EPB41L1 Erythrocyte membrane protein band 4.1 like 1 in Macaca mulatta

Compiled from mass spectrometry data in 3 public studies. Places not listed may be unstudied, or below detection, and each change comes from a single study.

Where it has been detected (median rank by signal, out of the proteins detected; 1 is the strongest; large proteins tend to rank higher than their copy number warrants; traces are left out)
* hypothalamus | rank 340 of 6100 (1 study)
* superior temporal gyrus | rank 430 of 6000 (1 study)
* supramarginal gyrus | rank 440 of 6200 (1 study)
* frontal pole | rank 490 of 6000 (1 study)
* hippocampus | rank 520 of 5800 (1 study)
* entorhinal cortex | rank 430 of 1300 (1 study)
* primary visual cortex | rank 470 of 1200 (1 study)
* dorsolateral prefrontal cortex | rank 480 of 1100 (1 study)
* kidney | rank 1200 of 5900 (1 study)
* adrenal gland | rank 1500 of 7100 (1 study)
* pituitary gland | rank 1500 of 7200 (1 study)
* lung | rank 1500 of 6200 (1 study)
* pancreas | rank 1500 of 5300 (1 study)
* stomach | rank 1600 of 6600 (1 study)
* fallopian tube | rank 1700 of 6400 (1 study)
* aortic arch | rank 1600 of 4800 (1 study)
* thyroid gland | rank 1800 of 5000 (1 study)
* facial skin | rank 1700 of 3400 (1 study)
* skin of back | rank 2400 of 5300 (1 study)
* carotid artery | rank 2700 of 4500 (1 study)
* ileocecum | rank 3200 of 5300 (1 study)
* uterus | rank 3300 of 4800 (1 study)
* cecum | rank 3800 of 6500 (1 study)

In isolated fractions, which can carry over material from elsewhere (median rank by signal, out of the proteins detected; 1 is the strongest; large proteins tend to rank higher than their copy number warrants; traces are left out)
* prefrontal cortex, heat-stable fraction | rank 140 of 1200 (1 study)